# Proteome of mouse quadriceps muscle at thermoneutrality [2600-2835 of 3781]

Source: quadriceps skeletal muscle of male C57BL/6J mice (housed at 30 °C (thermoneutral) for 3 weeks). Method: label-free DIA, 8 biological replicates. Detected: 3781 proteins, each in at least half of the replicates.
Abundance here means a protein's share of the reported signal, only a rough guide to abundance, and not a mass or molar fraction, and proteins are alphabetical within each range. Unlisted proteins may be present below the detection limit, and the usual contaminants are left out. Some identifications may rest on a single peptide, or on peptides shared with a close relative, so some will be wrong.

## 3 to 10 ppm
Acetoacetyl-CoA synthetase (Aacs) [Q9D2R0]; Multidrug resistance-associated protein 1 (Abcc1) [O35379]; ATP-binding cassette sub-family F member 1 (Abcf1) [Q6P542]; Broad substrate specificity ATP-binding cassette transporter ABCG2 (Abcg2) [Q7TMS5]; BRISC complex subunit Abraxas 2 (Abraxas2) [Q3TCJ1]; Cytosolic acyl coenzyme A thioester hydrolase (Acot7) [Q91V12]; Medium-chain acyl-CoA ligase ACSF2, mitochondrial (Acsf2) [Q8VCW8]; Malonate--CoA ligase ACSF3, mitochondrial (Acsf3) [Q3URE1]; Long-chain-fatty-acid--CoA ligase 5 (Acsl5) [Q8JZR0]; AarF domain-containing protein kinase 1 (Adck1) [Q9D0L4]; N(4)-(beta-N-acetylglucosaminyl)-L-asparaginase (Aga) [Q64191]; 1-acyl-sn-glycerol-3-phosphate acyltransferase beta (Agpat2) [Q8K3K7]; Mitochondrial 10-formyltetrahydrofolate dehydrogenase (Aldh1l2/Aldh1l1) [Q8K009]; 4-trimethylaminobutyraldehyde dehydrogenase (Aldh9a1) [Q9JLJ2]; Anoctamin-6 (Ano6) [Q6P9J9]; AP-2 complex subunit sigma (Ap2s1) [P62743]; ADP-ribosylation factor GTPase-activating protein 1 (Arfgap1) [Q9EPJ9]; Rho GTPase-activating protein 17 (Arhgap17) [Q3UIA2]; Rho GDP-dissociation inhibitor 2 (Arhgdib) [Q61599]; Rho guanine nucleotide exchange factor 1 (Arhgef1) [Q61210].
Ankyrin repeat and SOCS box protein 13 (Asb13) [Q8VBX0]; Ankyrin repeat and SOCS box protein 14 (Asb14) [Q8C6Y6]; Arginyl-tRNA--protein transferase 1 (Ate1) [Q9Z2A5]; Atlastin-3 (Atl3) [Q91YH5]; V-type proton ATPase subunit H (Atp6v1h) [Q8BVE3]; Phospholipid-transporting ATPase IA (Atp8a1) [P70704]; Ataxin-2-like protein (Atxn2l) [Q7TQH0]; Beta-2-microglobulin (B2m) [P01887]; Mitochondrial chaperone BCS1 (Bcs1l) [Q9CZP5]; BLOC-1-related complex subunit 5 (Borcs5) [Q9D920]; Complement component C8 alpha chain (C8a) [Q8K182]; Carbonic anhydrase 14 (Ca14) [Q9WVT6]; Carbonic anhydrase 4 (Ca4) [Q64444]; Coiled-coil domain-containing protein 90B, mitochondrial (Ccdc90b) [Q8C3X2]; Vacuolar fusion protein CCZ1 homolog (Ccz1) [Q8C1Y8]; CMRF35-like molecule 9 (Cd300lg) [Q1ERP8]; Leukocyte surface antigen CD47 (Cd47) [Q61735]; Cardiac-enriched FHL2-interacting protein (CEFIP) [D3Z1D3]; Choline/ethanolamine kinase (Chkb) [O55229]; Charged multivesicular body protein 1B1 (Chmp1b1/Chmp1b2) [Q99LU0].
Charged multivesicular body protein 3 (Chmp3) [Q9CQ10]; UMP-CMP kinase 2, mitochondrial (Cmpk2) [Q3U5Q7]; Collagen alpha-1(IX) chain (Col9a1) [Q05722]; Coatomer subunit zeta-2 (Copz2) [Q9JHH9]; Coronin-1B (Coro1b) [Q9WUM3]; Coronin-7 (Coro7) [Q9D2V7]; Coactosin-like protein (Cotl1) [Q9CQI6]; Cytochrome c oxidase copper chaperone (Cox17) [P56394]; Carboxypeptidase Q (Cpq) [Q9WVJ3]; Casein kinase I isoform alpha (Csnk1a1) [Q8BK63]; Catenin beta-1 (Ctnnb1/Jup) [Q02248]; Catenin delta-1 (Ctnnd1) [P30999]; CUE domain-containing protein 2 (Cuedc2) [Q9CXX9]; Cytoglobin (Cygb) [Q9CX80]; Disabled homolog 2 (Dab2) [P98078]; Drebrin-like protein (Dbnl) [Q62418]; DCN1-like protein 1 (Dcun1d1) [Q9QZ73]; Protein DDI1 homolog 2 (Ddi2) [A2ADY9]; Dehydrogenase/reductase SDR family member 1 (Dhrs1) [Q99L04]; DnaJ homolog subfamily A member 1 (Dnaja1) [P63037].
DnaJ homolog subfamily B member 2 (Dnajb2) [Q9QYI5]; DnaJ homolog subfamily B member 6 (Dnajb6/Dnajb2) [O54946]; DnaJ homolog subfamily C member 8 (Dnajc8) [Q6NZB0]; Dipeptidyl peptidase 9 (Dpp9) [Q8BVG4]; Enoyl-CoA hydratase domain-containing protein 3, mitochondrial (Echdc3) [Q9D7J9]; Extracellular matrix protein 1 (Ecm1) [Q61508]; Enhancer of mRNA-decapping protein 4 (Edc4) [Q3UJB9]; Selenocysteine-specific elongation factor (Eefsec) [Q9JHW4]; Translation initiation factor eIF2B subunit beta (Eif2b2) [Q99LD9]; Eukaryotic translation initiation factor 3 subunit I (Eif3i) [Q9QZD9]; Elastin (Eln) [P54320]; ER membrane protein complex subunit 9 (Emc9) [Q9DB76]; Echinoderm microtubule-associated protein-like 4 (Eml4) [Q3UMY5]; Protein 4.2 (Epb42/F13a1) [P49222]; EPM2A-interacting protein 1 (Epm2aip1) [Q8VEH5]; Endoplasmic reticulum-Golgi intermediate compartment protein 1 (Ergic1) [Q9DC16]; Enhancer of rudimentary homolog (Erh) [P84089]; Exocyst complex component 8 (Exoc8) [Q6PGF7]; FAS-associated factor 2 (Faf2) [Q3TDN2]; Fibulin-1 (Fbln1) [Q08879].
Flavin-containing monooxygenase 5 (Fmo5) [P97872]; Lysosomal alpha-glucosidase (Gaa) [P70699]; Large ribosomal subunit protein mL64 (Gadd45gip1) [Q9CR59]; Lysosomal acid glucosylceramidase (Gba1) [P17439]; Glutamine--fructose-6-phosphate aminotransferase [isomerizing] 1 (Gfpt1/Gfpt2) [P47856]; Mannose-1-phosphate guanylyltransferase regulatory subunit alpha (Gmppa) [Q922H4]; Glutathione S-transferase theta-1 (Gstt1) [Q64471]; GTP-binding protein 1 (Gtpbp1) [O08582]; Holocytochrome c-type synthase (Hccs) [P53702]; Beta-hexosaminidase subunit beta (Hexb) [P20060]; Hepatocyte growth factor-regulated tyrosine kinase substrate (Hgs) [Q99LI8]; Signal peptide peptidase (Hm13) [Q9D8V0]; Heterogeneous nuclear ribonucleoprotein H2 (Hnrnph2) [P70333]; Very-long-chain 3-oxoacyl-CoA reductase (Hsd17b12) [O70503]; Interferon-induced transmembrane protein 2 (Ifitm2/Ifitm3) [Q99J93]; Immunity-related GTPase family M protein 3 (Igtp) [Q9DCE9]; Inosine-5'-monophosphate dehydrogenase 2 (Impdh2) [P24547]; Importin-4 (Ipo4) [Q8VI75]; IST1 homolog (Ist1) [Q9CX00]; Integrin alpha-1 (Itga1) [Q3V3R4].
Integrin beta-4 (Itgb4) [A2A863]; Kinesin light chain 1 (Klc1/Klc2/Klc4) [O88447]; Keratin, type II cytoskeletal 7 (Krt7) [Q9DCV7]; Probable leucine--tRNA ligase, mitochondrial (Lars2) [Q8VDC0]; Galectin-3 (Lgals3) [P16110]; Lipoyl synthase, mitochondrial (Lias) [Q99M04]; Phosphatidate phosphatase LPIN1 (Lpin1) [Q91ZP3]; Leucine-rich single-pass membrane protein 1 (Lsmem1) [Q3UQS2]; LYR motif-containing protein 4 (Lyrm4) [Q8K215]; Dolichyl-diphosphooligosaccharide--protein glycosyltransferase subunit MAGT1 (Magt1) [Q9CQY5]; m-AAA protease-interacting protein 1, mitochondrial (Maip1) [Q8BHE8]; Methionine--tRNA ligase, mitochondrial (Mars2) [Q499X9]; Myeloid leukemia factor 2 (Mlf2) [Q99KX1]; ER membrane protein complex subunit 5 (Mmgt1) [Q8K273]; Mannosyl-oligosaccharide glucosidase (Mogs) [Q80UM7]; Large ribosomal subunit protein uL15m (Mrpl15) [Q9CPR5]; Large ribosomal subunit protein bL17m (Mrpl17) [Q9D8P4]; Large ribosomal subunit protein uL18m (Mrpl18) [Q9CQL5]; Large ribosomal subunit protein bL19m (Mrpl19) [Q9D338]; Large ribosomal subunit protein uL23m (Mrpl23) [O35972].
Large ribosomal subunit protein mL41 (Mrpl41) [Q9CQN7]; Small ribosomal subunit protein bS16m (Mrps16) [Q9CPX7]; Small ribosomal subunit protein mS27 (Mrps27) [Q8BK72]; Small ribosomal subunit protein uS5m (Mrps5) [Q99N87]; Male-specific lethal 1 homolog (Msl1) [Q6PDM1]; Transcription termination factor 2, mitochondrial (Mterf2) [Q8BKY8]; Myeloid-derived growth factor (Mydgf) [Q9CPT4]; N-alpha-acetyltransferase 10 (Naa10) [Q9QY36]; N-acetyl-D-glucosamine kinase (Nagk) [Q9QZ08]; Nck-associated protein 1 (Nckap1) [P28660]; Protein NDRG3 (Ndrg3) [Q9QYF9]; Complex I intermediate-associated protein 30, mitochondrial (Ndufaf1) [Q9CWX2]; NADH dehydrogenase [ubiquinone] 1 alpha subcomplex assembly factor 2 (Ndufaf2) [Q59J78]; NADH dehydrogenase (ubiquinone) complex I, assembly factor 6 (Ndufaf6) [A2AIL4]; NHL repeat-containing protein 2 (Nhlrc2) [Q8BZW8]; Nucleolar protein 4 (Nol4) [P60954]; Nucleolar protein 56 (Nop56) [Q9D6Z1]; NudC domain-containing protein 1 (Nudcd1) [Q6PIP5]; Cleavage and polyadenylation specificity factor subunit 5 (Nudt21) [Q9CQF3]; Mitochondrial coenzyme A diphosphatase NUDT8 (Nudt8) [Q9CR24].
ADP-ribose pyrophosphatase, mitochondrial (Nudt9) [Q8BVU5]; Nucleoredoxin (Nxn) [P97346]; Oxidoreductase NAD-binding domain-containing protein 1 (Oxnad1) [Q8VE38]; Polyadenylate-binding protein-interacting protein 2B (Paip2b/Paip2) [Q91W45]; PALM2-AKAP2 fusion protein (Pakap) [O54931]; Palmdelphin (Palmd) [Q9JHU2]; Peroxisomal N(1)-acetyl-spermine/spermidine oxidase (Paox) [Q8C0L6]; Programmed cell death protein 10 (Pdcd10) [Q8VE70]; 3',5'-cyclic-AMP phosphodiesterase 4A (Pde4a) [O89084]; Astrocytic phosphoprotein PEA-15 (Pea15) [Q62048]; Phosphoacetylglucosamine mutase (Pgm3) [Q9CYR6]; PHD finger protein 10 (Phf10) [Q9D8M7]; D-3-phosphoglycerate dehydrogenase (Phgdh) [Q61753]; Phosphatidylinositol 5-phosphate 4-kinase type-2 alpha (Pip4k2a/Pip4k2b) [O70172]; Type 2 phosphatidylinositol 4,5-bisphosphate 4-phosphatase (Pip4p2) [Q9CZX7]; Pirin (Pir) [Q9D711]; Group XIIA secretory phospholipase A2 (Pla2g12a) [Q9EPR2]; Phospholipase B1, membrane-associated (Plb1) [Q3TTY0]; Patatin-like phospholipase domain-containing protein 7 (Pnpla7) [A2AJ88]; Podocalyxin (Podxl) [Q9R0M4].
Polymerase delta-interacting protein 2 (Poldip2) [Q91VA6]; Peptidyl-prolyl cis-trans isomerase-like 1 (Ppil1) [Q9D0W5]; Protein phosphatase 1 regulatory subunit 12A (Ppp1r12a) [Q9DBR7]; Protein phosphatase 1 regulatory subunit 27 (Ppp1r27) [Q9D119]; cAMP-dependent protein kinase type II-beta regulatory subunit (Prkar2b) [P31324]; Major prion protein (Prnp) [P04925]; Proteasome activator complex subunit 4 (Psme4) [Q5SSW2]; Prostaglandin F2 receptor negative regulator (Ptgfrn) [Q9WV91]; Paxillin (Pxn) [Q8VI36]; Uncharacterized protein C1orf50 homolog (Q5EBG8); Protein C19orf12 homolog (Q8WUR0); Sulfhydryl oxidase 1 (Qsox1) [Q8BND5]; Ras-related protein Rab-35 (Rab35) [Q6PHN9]; Ras-related protein Rab-9A (Rab9a) [Q9R0M6]; Guanine nucleotide exchange factor MSS4 (Rabif) [Q91X96]; Ras-related protein Ral-B (Ralb) [Q9JIW9]; Rap1 GTPase-activating protein 2 (Rap1gap2) [Q5SVL6]; Ras-related protein Rap-2c (Rap2c) [Q8BU31]; RNA binding protein fox-1 homolog 2 (Rbfox2/Rbfox1) [Q8BP71]; DNA repair protein REV1 (Rev1) [Q920Q2].
Rho-associated protein kinase 1 (Rock1/Rock2) [P70335]; Reactive oxygen species modulator 1 (Romo1) [P60603]; Replication protein A 32 kDa subunit (Rpa2) [Q62193]; Ras-related GTP-binding protein D (Rragd) [Q7TT45]; Ribonucleoside-diphosphate reductase large subunit (Rrm1) [P07742]; Histone deacetylase complex subunit SAP18 (Sap18) [O55128]; Secretory carrier-associated membrane protein 3 (Scamp3) [O35609]; Protein SCO1 homolog, mitochondrial (Sco1) [Q5SUC9]; Protein transport protein Sec24A (Sec24a) [Q3U2P1]; Septin-4 (Septin4) [P28661]; Serine protease inhibitor A3N (Serpina3n) [Q91WP6]; Splicing factor 3B subunit 3 (Sf3b3) [Q921M3]; Superkiller complex protein 2 (Skic2) [Q6NZR5]; SLAIN motif-containing protein 2 (Slain2) [Q8CI08]; Neutral amino acid transporter B(0) (Slc1a5) [P51912]; Mitochondrial coenzyme A transporter SLC25A42 (Slc25a42) [Q8R0Y8]; Mothers against decapentaplegic homolog 2 (Smad2/Smad3/Smad9) [Q62432]; SPARC-related modular calcium-binding protein 2 (Smoc2) [Q8CD91]; Synaptosomal-associated protein 29 (Snap29) [Q9ERB0]; SNARE-associated protein Snapin (Snapin) [Q9Z266].
U5 small nuclear ribonucleoprotein 200 kDa helicase (Snrnp200) [Q6P4T2]; U1 small nuclear ribonucleoprotein A (Snrpa) [Q62189]; Small nuclear ribonucleoprotein Sm D2 (Snrpd2) [P62317]; Beta-1-syntrophin (Sntb1) [Q99L88]; Sorting nexin-6 (Snx6) [Q6P8X1]; Extracellular superoxide dismutase [Cu-Zn] (Sod3) [O09164]; Sperm-associated antigen 7 (Spag7) [Q7TNE3]; Signal peptidase complex subunit 2 (Spcs2) [Q9CYN2]; Mitochondrial inner membrane m-AAA protease component paraplegin (Spg7) [Q3ULF4]; Signal recognition particle subunit SRP54 (Srp54) [P14576]; Type 2 lactosamine alpha-2,3-sialyltransferase (St3gal6) [Q8VIB3]; Signal transducer and activator of transcription 1 (Stat1) [P42225]; Serine/threonine-protein kinase 24 (Stk24) [Q99KH8]; Nesprin-1 (Syne1) [Q6ZWR6]; TBC1 domain family member 1 (Tbc1d1) [Q60949]; TBC1 domain family member 4 (Tbc1d4) [Q8BYJ6]; Transcription elongation factor A protein 1 (Tcea1) [P10711]; Protein THEM6 (Them6) [Q80ZW2]; Mitochondrial import inner membrane translocase subunit Tim10 B (Timm10b) [Q9WV96]; Tight junction protein 1 (Tjp1) [P39447].
Bax inhibitor 1 (Tmbim6) [Q9D2C7]; Transmembrane emp24 domain-containing protein 2 (Tmed2) [Q9R0Q3]; Transmembrane protein 186 (Tmem186) [Q9CR76]; DNA topoisomerase 1 (Top1) [Q04750]; TRIO and F-actin-binding protein (Triobp) [Q99KW3]; SUMO-activating enzyme subunit 2 (Uba2) [Q9Z1F9]; (E3-independent) E2 ubiquitin-conjugating enzyme UBE2O (Ube2o) [Q6ZPJ3]; Ubiquitin conjugation factor E4 A (Ube4a) [E9Q735]; UBX domain-containing protein 6 (Ubxn6) [Q99PL6]; Uroporphyrinogen decarboxylase (Urod) [P70697]; Ubiquitin carboxyl-terminal hydrolase 25 (Usp25) [P57080]; Vacuolar protein sorting-associated protein 28 homolog (Vps28) [Q9D1C8]; von Willebrand factor (Vwf) [Q8CIZ8]; Protein wntless homolog (Wls) [Q6DID7]; Serine/threonine-protein kinase WNK1 (Wnk1) [P83741]; Protein YIF1B (Yif1b) [Q9CX30].